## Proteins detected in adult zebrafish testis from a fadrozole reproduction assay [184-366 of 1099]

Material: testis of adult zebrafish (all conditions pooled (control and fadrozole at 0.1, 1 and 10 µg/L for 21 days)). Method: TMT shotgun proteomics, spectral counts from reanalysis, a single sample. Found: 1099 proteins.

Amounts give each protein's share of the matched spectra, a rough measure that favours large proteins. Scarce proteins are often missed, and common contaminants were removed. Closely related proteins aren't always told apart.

| rank | gene | protein | share (ppm) |
| --- | --- | --- | --- |
| 184 | col6a1 | Collagen alpha-1(VI) chain | 1200 |
| 185 | ehd1b | EH domain-containing protein 1 | 1200 |
| 186 | nnt | NAD(P) transhydrogenase, mitochondrial isoform X1 | 1200 |
| 187 | fabp7a | Brain-type fatty acid-binding protein | 1200 |
| 188 | hmgb1a | High mobility group box 1a | 1200 |
| 189 | psma5 | Proteasome subunit alpha type | 1200 |
| 190 | rps4x | Small ribosomal subunit protein eS4 | 1100 |
| 191 | hnrnpdl | Heterogeneous nuclear ribonucleoprotein D-like isoform X1 | 1100 |
| 192 | anxa1a | Annexin | 1100 |
| 193 | vclb | Vinculin | 1100 |
| 194 | parp1 | Poly [ADP-ribose] polymerase 1 | 1100 |
| 195 | hspa8b | Heat shock cognate 71 kDa protein | 1100 |
| 196 | cct7 | T-complex protein 1 subunit eta | 1100 |
| 197 | hspe1 | 10 kDa heat shock protein, mitochondrial | 1100 |
| 198 | mcm2 | DNA replication licensing factor MCM2 | 1100 |
| 199 | pabpc1a | Polyadenylate-binding protein 1A | 1100 |
| 200 | nap1l1 | Nucleosome assembly protein 1-like 1 isoform X1 | 1100 |
| 201 | prss1 | trypsin | 1100 |
| 202 | ruvbl1 | RuvB-like 1 | 1100 |
| 203 | sub1a | Activated RNA polymerase II transcriptional coactivator p15 | 1100 |
| 204 | fabp3 | Fatty acid-binding protein 3, muscle and heart | 1100 |
| 205 | setb | Myeloid leukemia-associated SET translocation protein | 1100 |
| 206 | syncrip | Heterogeneous nuclear ribonucleoprotein Q | 1100 |
| 207 | prdx6 | Peroxiredoxin-6 | 1100 |
| 208 | c9 | Complement component C9 | 1100 |
| 209 | psmc2 | 26S proteasome regulatory subunit 7 | 1100 |
| 210 | pdia7 | Protein disulfide-isomerase | 1100 |
| 211 | selenbp1 | Methanethiol oxidase | 1100 |
| 212 | psmd2 | 26S proteasome non-ATPase regulatory subunit 2 | 1100 |
| 213 | calr3a | Calreticulin | 1100 |
| 214 | khdrbs1a | KH domain-containing, RNA-binding, signal transduction-associated protein 1 | 1100 |
| 215 | adh5 | S-(hydroxymethyl)glutathione dehydrogenase | 1100 |
| 216 | prdx3 | Thioredoxin-dependent peroxide reductase, mitochondrial | 1000 |
| 217 | cap1 | Adenylyl cyclase-associated protein | 1000 |
| 218 | tuba8l2 | Tubulin alpha chain | 1000 |
| 219 | ces2b | Uncharacterized protein ces2b | 1000 |
| 220 | tagln2 | Transgelin | 1000 |
| 221 | atp2a1l | Calcium-transporting ATPase | 1000 |
| 222 | hspa4a | Heat shock 70 kDa protein 4a | 1000 |
| 223 | cp | ferroxidase | 1000 |
| 224 | tpm4a | Tropomyosin 4a | 1000 |
| 225 | clgn | Calmegin | 1000 |
| 226 | smc3 | Structural maintenance of chromosomes protein | 1000 |
| 227 | uqcrc2b | Cytochrome b-c1 complex subunit 2, mitochondrial | 990 |
| 228 | hexb | Beta-hexosaminidase | 990 |
| 229 | atp5pd | ATP synthase subunit d, mitochondrial | 990 |
| 230 | rplp0 | Large ribosomal subunit protein uL10 | 990 |
| 231 | si:ch211-121a2.2 | Si:ch211-121a2.2 protein | 990 |
| 232 | ilf2 | Interleukin enhancer-binding factor 2 homolog | 990 |
| 233 | prdx1 | Peroxiredoxin-1 isoform X1 | 990 |
| 234 | stip1 | Stress-induced-phosphoprotein 1 | 960 |
| 235 | etfa | Electron transfer flavoprotein subunit alpha | 960 |
| 236 | cirbpa | Cold-inducible RNA-binding protein A | 960 |
| 237 | acadm | Medium-chain specific acyl-CoA dehydrogenase, mitochondrial | 960 |
| 238 | aifm1 | Apoptosis-inducing factor 1, mitochondrial | 960 |
| 239 | kpnb3 | Importin-5 | 960 |
| 240 | gpia | Glucose-6-phosphate isomerase | 960 |
| 241 | ctrl | chymotrypsin | 960 |
| 242 | hnrnpa0l | Heterogeneous nuclear ribonucleoprotein A0,-like | 920 |
| 243 | cct6a | Chaperonin-containing TCP1, subunit 6A (zeta 1) | 920 |
| 244 | pfn2a | Profilin | 920 |
| 245 | fkbp1aa | peptidylprolyl isomerase | 920 |
| 246 | myh10 | Myosin-10 isoform X1 | 920 |
| 247 | pvalb4 | Parvalbumin | 920 |
| 248 | tpt1 | Translationally-controlled tumor protein homolog | 920 |
| 249 | cat | Catalase | 920 |
| 250 | cpb1 | Carboxypeptidase B | 920 |
| 251 | got2a | Aspartate aminotransferase, mitochondrial | 920 |
| 252 | mif | Macrophage migration inhibitory factor | 920 |
| 253 | psmd12 | 26S proteasome non-ATPase regulatory subunit 12 | 890 |
| 254 | rps8 | Small ribosomal subunit protein eS8 | 890 |
| 255 | cand1 | Cullin-associated NEDD8-dissociated protein 1 | 890 |
| 256 | cse1l | Exportin-2 | 890 |
| 257 | ube2nb | Ubiquitin-conjugating enzyme E2N-like | 890 |
| 258 | aars1 | Alanine--tRNA ligase | 890 |
| 259 | ckmb | creatine kinase | 890 |
| 260 | ywhae1 | 14-3-3 protein epsilon | 890 |
| 261 | pgd | 6-phosphogluconate dehydrogenase, decarboxylating | 850 |
| 262 | rps7 | Small ribosomal subunit protein eS7 | 850 |
| 263 | hnrnpa0b | Heterogeneous nuclear ribonucleoprotein A0 | 850 |
| 264 | psmd13 | 26S proteasome non-ATPase regulatory subunit 13 | 850 |
| 265 | hsdl2 | Hydroxysteroid dehydrogenase-like protein 2 | 850 |
| 266 | eef1b2 | Elongation factor 1-beta | 850 |
| 267 | psma8 | Proteasome subunit alpha type | 850 |
| 268 | psmb1 | Proteasome subunit beta type-1 | 850 |
| 269 | hadhb | Trifunctional enzyme subunit beta, mitochondrial | 850 |
| 270 | rab36 | Ras-related protein Rab-36 | 850 |
| 271 | psmd11b | 26S proteasome non-ATPase regulatory subunit 11B | 850 |
| 272 | mcm4 | DNA replication licensing factor MCM4 | 850 |
| 273 | hnrnpabb | Heterogeneous nuclear ribonucleoprotein A/B | 850 |
| 274 | cnn1a | Calponin 1, basic, smooth muscle, a isoform X1 | 820 |
| 275 | smc1b | Structural maintenance of chromosomes protein | 820 |
| 276 | pdia6 | Protein disulfide-isomerase A6 | 820 |
| 277 | si:ch211-222l21.1 | Prothymosin alpha | 820 |
| 278 | ela3l | Elastase 3 like isoform X1 | 820 |
| 279 | pdia2 | Protein disulfide-isomerase A2 isoform X1 | 820 |
| 280 | pfn2b | Profilin | 820 |
| 281 | rps10 | Ribosomal protein S10 | 820 |
| 282 | cnp | 2',3'-cyclic-nucleotide 3'-phosphodiesterase | 820 |
| 283 | aclya | ATP-citrate synthase | 820 |
| 284 | hmgb2a | High mobility group protein B2 | 820 |
| 285 | psma1 | Proteasome subunit alpha type | 820 |
| 286 | zgc:153867 | Zgc:153867 | 820 |
| 287 | fetub | Fetuin B | 820 |
| 288 | tcp1 | T-complex protein 1 subunit alpha | 820 |
| 289 | ehd2b | EH domain-containing protein 2b | 780 |
| 290 | tmsb4x | Thymosin beta | 780 |
| 291 | rps19 | Small ribosomal subunit protein eS19 | 780 |
| 292 | immt | MICOS complex subunit MIC60 | 780 |
| 293 | s100a10b | Protein S100 | 780 |
| 294 | pdia4 | Protein disulfide-isomerase A4 | 780 |
| 295 | ldhbb | L-lactate dehydrogenase B-B chain | 780 |
| 296 | mat1a | S-adenosylmethionine synthase | 780 |
| 297 | gpd1b | Glycerol-3-phosphate dehydrogenase | 780 |
| 298 | wdr1 | WD repeat domain 1 | 780 |
| 299 | slc25a3b | Solute carrier family 25 member 3 | 780 |
| 300 | cct4 | T-complex protein 1 subunit delta | 780 |
| 301 | fubp1 | Far upstream element-binding protein 1 isoform X1 | 740 |
| 302 | psmc5 | 26S proteasome regulatory subunit 8 | 740 |
| 303 | tsn | Translin | 740 |
| 304 | phb | Prohibitin 1 isoform X1 | 740 |
| 305 | glud1a | Glutamate dehydrogenase 1, mitochondrial | 740 |
| 306 | ephx1 | Epoxide hydrolase | 740 |
| 307 | npm1a | Nucleophosmin | 740 |
| 308 | atp5pb | ATP synthase subunit b | 740 |
| 309 | ndufs1 | NADH-ubiquinone oxidoreductase 75 kDa subunit, mitochondrial | 710 |
| 310 | st13 | Hsc70-interacting protein | 710 |
| 311 | ube2l3b | E2 ubiquitin-conjugating enzyme | 710 |
| 312 | dnaja2a | DnaJ homolog subfamily A member 2 | 710 |
| 313 | dynll1 | Dynein light chain | 710 |
| 314 | psma2b | Proteasome subunit alpha type | 710 |
| 315 | apex1 | DNA repair nuclease APEX1 | 710 |
| 316 | rps11 | Small ribosomal subunit protein uS17 | 710 |
| 317 | eno1a | phosphopyruvate hydratase | 710 |
| 318 | piwil2 | Piwi-like protein 2 | 710 |
| 319 | pcm1 | Pericentriolar material 1 protein isoform X1 | 710 |
| 320 | atp1b1a | Sodium/potassium-transporting ATPase subunit beta | 710 |
| 321 | psme1 | Proteasome activator complex subunit 1 | 710 |
| 322 | anxa11b | Annexin | 710 |
| 323 | ahcyl2b | Adenosylhomocysteinase-like 2b | 710 |
| 324 | hspa4b | Heat shock 70 kDa protein 4 | 710 |
| 325 | dbi | Acyl-CoA-binding protein | 710 |
| 326 | rps6 | 40S ribosomal protein S6 | 710 |
| 327 | cavin1b | Caveolae-associated protein 1b | 670 |
| 328 | psma4 | Proteasome subunit alpha type | 670 |
| 329 | rplp2a | Large ribosomal subunit protein P2 | 670 |
| 330 | ddx5 | RNA helicase | 670 |
| 331 | sptbn2 | Spectrin beta chain | 670 |
| 332 | rpl12 | Large ribosomal subunit protein uL11 | 670 |
| 333 | ppp1cb | Serine/threonine-protein phosphatase | 670 |
| 334 | cct3 | T-complex protein 1 subunit gamma | 670 |
| 335 | aldocb | Fructose-bisphosphate aldolase C-B | 670 |
| 336 | hnrnpm | Heterogeneous nuclear ribonucleoprotein M | 670 |
| 337 | sept8a | Septin-8-A | 670 |
| 338 | ephx5 | Epoxide hydrolase | 670 |
| 339 | psmc1a | 26S proteasome regulatory subunit 4 | 670 |
| 340 | zgc:114188 | Small ribosomal subunit protein eS17 | 670 |
| 341 | cpne1 | Copine-3 | 670 |
| 342 | col12a1a | Collagen alpha-1(XII) chain | 670 |
| 343 | uqcrc1 | Mitochondrial-processing peptidase subunit beta | 670 |
| 344 | rbm4.2 | RNA binding motif protein 4.2 | 640 |
| 345 | psma6a | Proteasome subunit alpha type | 640 |
| 346 | leg1b | Protein leg1b | 640 |
| 347 | lgals2b | Galectin | 640 |
| 348 | tdrd7a | Tudor domain-containing protein 7A | 640 |
| 349 | edc4 | Enhancer of mRNA-decapping protein 4 | 640 |
| 350 | nsfl1c | NSFL1 cofactor p47 | 640 |
| 351 | nudc | Nuclear migration protein nudC | 640 |
| 352 | cirbpb | Cold inducible RNA binding protein b isoform X1 | 640 |
| 353 | rps18 | Small ribosomal subunit protein uS13 | 640 |
| 354 | dnah9 | Dynein axonemal heavy chain 17 | 640 |
| 355 | skp1 | S-phase kinase-associated protein 1 | 640 |
| 356 | acaa2 | 3-ketoacyl-CoA thiolase, mitochondrial | 640 |
| 357 | psmc4 | 26S proteasome regulatory subunit 6B | 600 |
| 358 | psmc6 | 26S proteasome regulatory subunit 10B | 600 |
| 359 | psmd5 | 26S proteasome non-ATPase regulatory subunit 5 | 600 |
| 360 | pls3 | Plastin-3 | 600 |
| 361 | pgm1 | Phosphoglucomutase-1 | 600 |
| 362 | elavl1b | ELAV-like protein | 600 |
| 363 | LOC141376903 | Dual specificity phosphatase 29-like | 600 |
| 364 | flot2a | Flotillin-2a | 600 |
| 365 | nars1 | Asparagine--tRNA ligase, cytoplasmic | 600 |
| 366 | mvp | Major vault protein | 600 |